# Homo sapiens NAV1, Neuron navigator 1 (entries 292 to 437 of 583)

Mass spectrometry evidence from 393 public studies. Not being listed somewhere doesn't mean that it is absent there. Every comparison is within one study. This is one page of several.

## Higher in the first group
- day 14 of neuronal differentiation vs undifferentiated iPSCs, in human KOLF2.1J iPSCs differentiated into neurons in culture: 1.6x (n=5)
- day 5 vs day 0 of doxycycline-induced NGN3 differentiation, in human NGN3-inducible iPSC-derived neurons (NGN3m line) differentiated in culture: 1.6x (n=3)
- LNCaP prostate cancer cells vs benign RWPE-1 cells, both in MEM, in human LNCaP prostate cancer cells vs human RWPE-1 benign prostate epithelial cells: quantified only in LNCaP (n=3)
- day 15 of differentiation vs day 0, wild type, in human LUHMES cells differentiated towards neurons in culture: 10x (n=3)
- large cell neuroendocrine carcinoma vs adenocarcinoma, in early-stage non-small cell lung cancer tumours: 1.3x (n=10)
- TGF-β1 (10 days) vs untreated, in human MCF10A cells: 2.7x (n=2)
- PC3 prostate cancer cells vs benign RWPE-1 cells, both in MEM, in human PC3 prostate cancer cells vs human RWPE-1 benign prostate epithelial cells: quantified only in PC3 (n=3)
- day 3 vs day 0 of neuronal induction, 2D culture, in human ReNcell neural stem cells differentiated into neurons: 1.4x (n=2)
- day 8 vs day 0 of neuronal induction, 2D culture, in human ReNcell neural stem cells differentiated into neurons: 1.6x (n=2)
- day 18 vs day 0 of neuronal induction, 2D culture, in human ReNcell neural stem cells differentiated into neurons: 1.6x (n=2)
- 12 h after enzymatic dissociation vs undissociated monolayer, in human induced pluripotent stem cell-derived retinal pigment epithelium monolayers: 1.3x (n=3)
- 48 h after enzymatic dissociation vs undissociated monolayer, in human induced pluripotent stem cell-derived retinal pigment epithelium monolayers: 1.4x (n=3)
- rosiglitazone vs DMSO (4 days), in in vitro differentiated human SGBS adipocytes: 2.3x (n=4)
- 10 µM TBBPS vs DMSO (4 days), in in vitro differentiated human SGBS adipocytes: 2x (n=4)
- 10 µM TCBPS vs DMSO (4 days), in in vitro differentiated human SGBS adipocytes: 1.7x (n=4)
- rosiglitazone vs DMSO (8 days), in in vitro differentiated human SGBS adipocytes: 2.8x (n=3); this study has 2 more such comparisons
- differentiated vs undifferentiated, wild type, in human SH-SY5Y neuroblastoma cells: 6.7x (n=3)
- FT671 vs DMSO, undifferentiated, in human SH-SY5Y neuroblastoma cells: 9x (n=3)
- 4 days vs 0 min of differentiation, in human pluripotent stem cells differentiating into cerebral organoids: 1.9x (n=4)
- 8 days vs 0 min of differentiation, in human pluripotent stem cells differentiating into cerebral organoids: 1.8x (n=4)
- DOT1L inhibitor plus EZH2 inhibitor vs DMSO, in human SU-DHL-6 diffuse large B cell lymphoma cells: 1.7x (n=4)
- DON plus prostratin vs untreated, in human U1 promonocytic cells latently infected with HIV-1: 2x (n=3)

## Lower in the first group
- BRAF-inhibitor-resistant A375R vs parental A375, both DMSO-treated, in BRAF-inhibitor-resistant human A375R melanoma cells selected with PLX4032 vs human A375 melanoma cells: quantified only in A375 DMSO (n=4)
- bleomycin (60 ug/mL, 72 h) vs DMSO control, in human A549 lung adenocarcinoma cells: 1.6x (n=5)
- covalent PIN1 inhibitor CL41 vs DMSO, in cultured human cells: 1.5x (n=2)
- covalent PIN1 inhibitor CL71 vs DMSO, in cultured human cells: 1.3x (n=2)
- doxycycline-induced EWSR1-FLI1 knockdown vs untreated, in human EW-22 Ewing sarcoma cells with doxycycline-inducible EWSR1-FLI1 shRNA: 1.5x (n=3)
- gefitinib-resistant HCC827/GR vs parental HCC827, in human HCC827 lung adenocarcinoma cells: 17x (n=3)
- chronic heat stress 39 °C for 4 days vs 37 °C, Hsp90α knockout, in human HEK293T cells: 1.9x (n=3)
- chronic heat stress 39 °C for 4 days vs 37 °C, Hsp90β knockout, in human HEK293T cells: 1.5x (n=3)
- miR-34a vs negative control siRNA, in human HEK293T cells: 1.7x (n=5)
- abasic-modified miR-34a vs negative control siRNA, in human HEK293T cells: 1.6x (n=5)
- MLN4924 vs DMSO in complete medium, in human HEK293T cells: 1.8x (n=4)
- MG132 vs DMSO in cysteine-free medium, in human HEK293T cells: 1.7x (n=4)
- MLN4924 vs DMSO in cysteine-free medium, in human HEK293T cells: 1.9x (n=4)
- Torin2 (24 h) vs DMSO, in human HMC3 microglial cells: 1.5x (n=3)
- miR-940 overexpression vs control pre-miR transfection, in human HT-1080 fibrosarcoma cells: quantified only in control miR (n=4)
- NCGC-6782 (1 µM, 24 h) vs DMSO, in human HT-1080 cells: 1.5x (n=4)
- ionizing radiation-induced senescence vs proliferating cells, in human hTERT RPE-1 retinal pigment epithelial cells: 1.9x (n=4)
- DMAG-17 (3 days) vs untreated, in proliferative early-passage human IMR90 lung fibroblasts: 3.5x (n=3)
- induced hepatocytes vs iPSCs, both control, in induced hepatocytes differentiated from human iPSCs in culture vs human induced pluripotent stem cells: 3.4x (n=5)
- day 4 vs day 0 of neuronal differentiation, in H9 human embryonic stem cells differentiating into induced neurons by NGN2 induction: 1.3x (n=2)
- JC polyomavirus infection (day 21) vs mock infection, in small extracellular vesicles from the supernatant of human iPSC-derived astrocytes: 1.9x (n=4)
- JC polyomavirus infection (day 28) vs mock infection, in small extracellular vesicles from the supernatant of human iPSC-derived astrocytes: 2x (n=4)
- TNFα and IL-1β stimulation (14 days) vs unstimulated, in small extracellular vesicles from the supernatant of human iPSC-derived astrocytes: 1.7x (n=5)
- day 17 of differentiation vs day 0, in human induced pluripotent stem cells differentiated into keratinocytes in culture: 2.2x (n=5)
- day 4 of differentiation vs day 0 iPSCs, in human Ff-I01 iPSCs differentiated into hepatocyte-like cells in 2D culture: 3.1x (n=2)
- day 7 of differentiation vs day 0 iPSCs, in human Ff-I01 iPSCs differentiated into hepatocyte-like cells in 2D culture: 4.3x (n=3)
- day 9 of differentiation vs day 0 iPSCs, in human Ff-I01 iPSCs differentiated into hepatocyte-like cells in 2D culture: 4.8x (n=3)
- day 11 of differentiation vs day 0 iPSCs, in human Ff-I01 iPSCs differentiated into hepatocyte-like cells in 2D culture: 7.1x (n=3); this study has 3 more such comparisons
- erdafitinib-resistant vs parental, in human JMSU1 bladder cancer cells: 1.7x (n=3)
- LIN28A overexpression vs empty vector, in human K562 cells stably transduced with a lentiviral vector: 1.3x (n=3)
- differentiation day 4 (96 h) vs proliferating myoblasts (day -1), in immortalized human KM155C25 skeletal muscle satellite cells: 1.3x (n=3)
- 10 nM R1881 vs ethanol vehicle, in human LNCaP cells grown in charcoal-stripped serum medium: 2x (n=3)
- compound T (48 h) vs DMSO, in human LNCaP cells: 1.8x (n=3)
- CASP3 shRNA vs scrambled shRNA, 3 days after transduction, in human MDA-MB-231 breast cancer cells: 1.4x (n=2)
- MDA-MB-231 triple-negative breast cancer cells vs non-tumorigenic MCF-10A cells, in human MDA-MB-231 breast cancer cells vs human MCF-10A breast epithelial cells: 2.4x (n=9)
- pomalidomide (24 h) vs DMSO, in human MM.1S multiple myeloma cells: 1.4x (n=2)
- YKL-06-102 (24 h) vs DMSO, in human MM.1S multiple myeloma cells: 1.5x (n=2)
- E14 (1 µM, 18 h) vs DMSO, in human MM.1S multiple myeloma cells: 1.8x (n=4)
- day 10 vs day 1 of differentiation, without IGF1, in primary human myotubes differentiated in culture from skeletal muscle myoblasts in serum-free medium: 2.2x (n=4)
- day 10 vs day 1 of differentiation, with IGF1, in primary human myotubes differentiated in culture from skeletal muscle myoblasts in serum-free medium: 2.9x (n=4)
- ALKAL2 (24 h) vs untreated, in human NB1 neuroblastoma cells: 1.3x (n=2)
- IFN-γ (48 h) vs no IFN-γ, both with negative control siRNA, in human NCI-H1944 lung adenocarcinoma cells: 1.5x (n=3)
- IFN-γ (48 h) vs no IFN-γ, both with PTP4A1 siRNA, in human NCI-H1944 lung adenocarcinoma cells: 1.8x (n=3)
- doxycycline-induced CDS2 knockout vs DMSO vehicle, in human OMM2.5 uveal melanoma cells expressing Cas9 with a doxycycline-inducible CDS2 sgRNA: 1.5x (n=3)
- RMC-7977 (168 h) vs DMSO, in human PANC-1 pancreatic cancer cells: 1.5x (n=3)
- 5 uM brequinar (24 h) vs DMSO, in human PaTu-8988T pancreatic cancer cells: 1.3x (n=3)
- 10 µM TBBPA vs DMSO (8 days), in in vitro differentiated human SGBS adipocytes: 1.5x (n=4)
- differentiation for 10 days vs undifferentiated, wild type, in human SH-SY5Y neuroblastoma cells: 1.9x (n=3)
- 10-fold excess cysteine vs complete medium (24 h), in human SKBR3 cells: 1.5x (n=3)
- etoposide-resistant WERI-ETOR vs parental WERI-RB1, in human WERI-RB1 retinoblastoma cells: 2.1x (n=5)

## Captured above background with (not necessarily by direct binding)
- anti-IGF2BP3 pull-down vs control IgG, DMSO vehicle, in anti-IGF2BP3 or control IgG immunoprecipitates from human HCT116 cells: 57x (n=3)
- anti-IGF2BP3 pull-down vs control IgG, tunicamycin, in anti-IGF2BP3 or control IgG immunoprecipitates from human HCT116 cells: 28x (n=3)
- anti-IGF2BP3 pull-down with RNase wash vs control IgG, DMSO vehicle, in anti-IGF2BP3 or control IgG immunoprecipitates from human HCT116 cells: 97x (n=3)
- wild-type GCase pull-down vs empty vector control, in anti-FLAG pull-downs from human Flp-In T-REx HEK293 cells inducibly expressing V5-FLAG-tagged GCase or empty vector: 4.2x (n=2)
- L444P GCase pull-down vs empty vector control, in anti-FLAG pull-downs from human Flp-In T-REx HEK293 cells inducibly expressing V5-FLAG-tagged GCase or empty vector: 4x (n=2)
- TurboID-SCAPER pull-down vs untagged cells, both with combretastatin A4, in streptavidin pull-downs of biotinylated proteins from human Flp-In T-REx HEK293 cells: 5.8x (n=2)
- TwinStrep-AMPK alpha1 pull-down vs vector control pull-down, in Strep affinity pull-downs from human HEK293T cells: quantified only in AMPK alpha1 bait (n=3)
- BirA*-LSD1 pull-down vs BirA*-NLS, in streptavidin pull-downs from human HEK293T cells transiently expressing BirA* fusion proteins: quantified only in LSD1 bait (n=3)
- HDAC1-BirA* pull-down vs BirA*-NLS, in streptavidin pull-downs from human HEK293T cells transiently expressing BirA* fusion proteins: quantified only in HDAC1 bait (n=3)
- BirA*-PHF21A pull-down vs BirA*-NLS, in streptavidin pull-downs from human HEK293T cells transiently expressing BirA* fusion proteins: quantified only in PHF21A bait (n=3)
- miniTurbo-CSNK1G3 (30 min biotin) vs miniTurbo-V5 alone (60 min biotin), in streptavidin pull-downs from human HEK293T cells: quantified only in CK1γ3 bait (n=3)
- TRMT112-BirA* pull-down vs BirA* alone, in BioID streptavidin pull-downs from human HEK293T cells: 12x (n=5)
- TRMT112-BirA* pull-down vs eGFP-BirA*, in BioID streptavidin pull-downs from human HEK293T cells: 3.4x (n=5)
- wild-type TTP-APEX2 pull-down vs GFP-APEX2 control, in streptavidin pull-downs of APEX2-labelled proteins from doxycycline-induced human HEK293T cells expressing APEX2 fusion constructs: 2.5x (n=3)
- TurboID::SQSTM1 pull-down vs TurboID alone, in streptavidin pull-downs of biotinylated proteins from human HEK-293T cells transduced with lentiviral constructs: 2.3x (n=4)
- BioID1-LRRK2 pull-down vs BioID1 tag alone, in BioID1 streptavidin pull-downs from human HEK293T cells: 6.3x (n=8)
- BioID2-LRRK2 pull-down vs BioID2 tag alone, in BioID2 streptavidin pull-downs from human HEK293T cells: quantified only in BioID2-LRRK2 (n=9)
- BirA-alpha-catenin pull-down vs BirA empty vector, in streptavidin pull-downs from human HLF hepatocellular carcinoma cells expressing doxycycline-induced BirA-tagged proteins: quantified only in BirA-CTNNA1 (n=3)
- GFP-WDFY2 pull-down vs GFP alone, in GFP-Trap pull-downs from human hTERT-RPE1 cells stably expressing GFP-WDFY2 vs GFP-Trap pull-downs from human hTERT-RPE1 cells stably expressing GFP: quantified only in GFP-WDFY2 (n=3)
- TYK2-TurboID vs TurboID-GFP-NES, both with IFN-α2 for 120 min, in streptavidin pull-downs of biotinylated proteins from human MRC-5/hTERT lung fibroblasts expressing TurboID fusions: 2.8x (n=3)
- MX2-TurboID fusion vs TurboID released from MX2 (T2A control), no interferon, in streptavidin pull-downs of biotinylated proteins from human U87-MG cells expressing doxycycline-induced MX2 constructs with TurboID: quantified only in MX2 -IFN (n=4)
- MX2-TurboID fusion vs TurboID released from MX2 (T2A control), both infected with HSV-1, in streptavidin pull-downs of biotinylated proteins from human U87-MG cells expressing doxycycline-induced MX2 constructs with TurboID: quantified only in MX2 HSV-1 (n=4)

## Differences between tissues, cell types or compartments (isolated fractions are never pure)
- blood outgrowth endothelial cells vs umbilical vein endothelial cells, both untreated, in Homo sapiens: 1.9x higher (n=3)
- cancer-associated fibroblasts vs cancer cell lines, in Homo sapiens: 4.9x higher (n=3)
- foreskin fibroblasts vs HS980 embryonic stem cells, in Homo sapiens: 1.4x higher (n=3)
- immortalized HCMEC/D3 cells vs primary HBMVEC, in Homo sapiens: 2.3x higher (n=3)
- microsomes vs cell lysate, in human HEK293T cells expressing cleavable epitope-tagged REEP5: 1.4x lower (n=3)
- hepatic stellate cells vs hepatocytes, in Homo sapiens: quantified only in Stellate cells (n=3)
- HT-29 cells vs iPSCs, in Homo sapiens: 6x lower (n=3)
- hiPS cells vs HEK293 cells, both carrying inducible KRAB-dCas9, in Homo sapiens: 14x higher (n=3)
- neurites vs somata, wild-type ZNF804A, in Homo sapiens iPSC-derived cortical neurons: 1.5x higher (n=5)
- RKO cells vs iPSCs, in Homo sapiens: 3.5x lower (n=3)

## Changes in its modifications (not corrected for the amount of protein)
- S1000 phosphorylation (Q8NEY1): 30 min anti-IgM stimulation vs unstimulated, both with DMSO solvent, in human BL-2 Burkitt lymphoma cells: 2.5x higher (n=2)
- S1000 phosphorylation (Q8NEY1): 10% serum (10 min) vs untreated, in human cardiac myocytes (HCM) in culture: 18x higher (n=4)
- S1000 phosphorylation (Q8NEY1): Salmonella infection (30 min) vs uninfected, in human HCT116 cells: 4.2x higher (n=3)
- S1000 phosphorylation (Q8NEY1): Salmonella infection (2 h) vs uninfected, in human HCT116 cells: 2.6x higher (n=3)
- S1000 phosphorylation (Q8NEY1): Salmonella infection for 2 h vs 30 min, in human HCT116 cells: 1.8x lower (n=3)
- S1000 phosphorylation (Q8NEY1): 10% serum (10 min) vs untreated, in human ML-1 cells: 2.9x higher (n=4)
- S1000 phosphorylation (Q8NEY1): USP7 inhibitor (2 h) vs untreated, in human retinal pigment epithelial cells: 1.4x higher (n=3)
- S1000 phosphorylation (Q8NEY1): USP7 inhibitor (4 h) vs untreated, in human retinal pigment epithelial cells: 1.5x higher (n=2)
- S1000 phosphorylation (Q8NEY1): okadaic acid vs untreated, in human retinal pigment epithelial cells: 1.3x higher (n=3)
- S1000 phosphorylation (Q8NEY1): kinase-dead DYRK1A(K188R)-SFB vs wild-type DYRK1A-SFB overexpression, in human RPE-1 retinal pigment epithelial cells: 1.3x higher (n=4)
- S1000 phosphorylation (Q8NEY1): SCF (8 min) vs untreated, in human skin-derived mast cells cultured from skin: quantified only in SCF 8 min (n=3)
- S1000 phosphorylation (Q8NEY1): SCF (30 min) vs untreated, in human skin-derived mast cells cultured from skin: quantified only in SCF 30 min (n=3)
- S1000 phosphorylation (Q8NEY1): SCF (8 min) vs untreated, in human skin-derived mast cells cultured from foreskin tissue: quantified only in SCF 8 min (n=3)
- S1000 phosphorylation (Q8NEY1): SCF (30 min) vs untreated, in human skin-derived mast cells cultured from foreskin tissue: quantified only in SCF 30 min (n=3)
- S1000 phosphorylation (Q8NEY1): 8 days vs 0 min of differentiation, in human pluripotent stem cells differentiating into cerebral organoids: 1.5x higher (n=4)
- S1014 phosphorylation (Q8NEY1): 4 days vs 0 min of differentiation, in human pluripotent stem cells differentiating into cerebral organoids: 2.1x higher (n=4)
- S1014 phosphorylation (Q8NEY1): 8 days vs 0 min of differentiation, in human pluripotent stem cells differentiating into cerebral organoids: 2.2x higher (n=4)
- S1105 phosphorylation (Q8NEY1): 10% serum (10 min) vs untreated, in human cardiac myocytes (HCM) in culture: 2.6x lower (n=4)
- S1154 phosphorylation (Q8NEY1): 10% serum (10 min) vs untreated, in human MIA PaCa-2 cells: 3.6x higher (n=4)
- S1181 phosphorylation (Q8NEY1): Salmonella infection (30 min) vs uninfected, in human HCT116 cells: 3.3x higher (n=3)
- S1181 phosphorylation (Q8NEY1): Salmonella infection (2 h) vs uninfected, in human HCT116 cells: 2.6x higher (n=3)
- S1181 phosphorylation (Q8NEY1): 2 µM rosiglitazone vs solvent control, in differentiated human SGBS adipocytes at day 12: 2.4x higher (n=4)
- S1181 phosphorylation (Q8NEY1): 4 days vs 0 min of differentiation, in human pluripotent stem cells differentiating into cerebral organoids: 2.9x higher (n=4)
- S1181 phosphorylation (Q8NEY1): 8 days vs 0 min of differentiation, in human pluripotent stem cells differentiating into cerebral organoids: 1.8x higher (n=4)
- S1184 phosphorylation (Q8NEY1): Salmonella infection (30 min) vs uninfected, in human HCT116 cells: 2.7x higher (n=3)
- S1184 phosphorylation (Q8NEY1): Salmonella infection (2 h) vs uninfected, in human HCT116 cells: 2.5x higher (n=3)
- S1248 phosphorylation (Q8NEY1): 14H SGK inhibitor vs DMSO, both with IGF1, in human HEK293 cells: 1.5x lower (n=3)
- S1249 phosphorylation (Q8NEY1): 14H SGK inhibitor vs DMSO, both with IGF1, in human HEK293 cells: 1.6x lower (n=3)
- S1249 phosphorylation (Q8NEY1): DYRK1B-SFB overexpression (doxycycline, 36 h) vs DYRK1B control line, in human RPE1 epithelial cells: 1.5x higher (n=2)
- S1253 phosphorylation (Q8NEY1): 10% serum (10 min) vs untreated, in human cardiac myocytes (HCM) in culture: 1.7x higher (n=4)
- S1253 phosphorylation (Q8NEY1): USP7 inhibitor (4 h) vs untreated, in human retinal pigment epithelial cells: 1.6x lower (n=2)
- S1253 phosphorylation (Q8NEY1): okadaic acid vs untreated, in human retinal pigment epithelial cells: 2x lower (n=3)
- S1253 phosphorylation (Q8NEY1): 4 days vs 0 min of differentiation, in human pluripotent stem cells differentiating into cerebral organoids: 1.7x higher (n=4)
- S1253 phosphorylation (Q8NEY1): 8 days vs 0 min of differentiation, in human pluripotent stem cells differentiating into cerebral organoids: 1.5x higher (n=4)
- S1260 phosphorylation (Q8NEY1): 10% serum (10 min) vs untreated, in human cardiac myocytes (HCM) in culture: 1.9x higher (n=4)
- S1265 phosphorylation (Q8NEY1): 10% serum (10 min) vs untreated, in human HaCaT cells: 1.9x lower (n=4)
- S1265 phosphorylation (Q8NEY1): kinase-dead DYRK1A(K188R)-SFB vs wild-type DYRK1A-SFB overexpression, in human RPE-1 retinal pigment epithelial cells: 1.5x higher (n=4)
- S1381 phosphorylation (Q8NEY1): 10% serum (10 min) vs untreated, in human cardiac myocytes (HCM) in culture: 55x lower (n=4)
- S1382 phosphorylation (Q8NEY1): 10% serum (10 min) vs untreated, in human HaCaT cells: 3.6x lower (n=4)
- S142 phosphorylation (Q8NEY1): CT45 siRNA vs control siRNA, carboplatin, in human 59M ovarian cancer cells: 1.6x lower (n=4)
- S142 phosphorylation (Q8NEY1): SCF (8 min) vs untreated, in human skin-derived mast cells cultured from skin: 2.5x lower (n=3)
- S142 phosphorylation (Q8NEY1): 4 days vs 0 min of differentiation, in human pluripotent stem cells differentiating into cerebral organoids: 1.8x lower (n=4)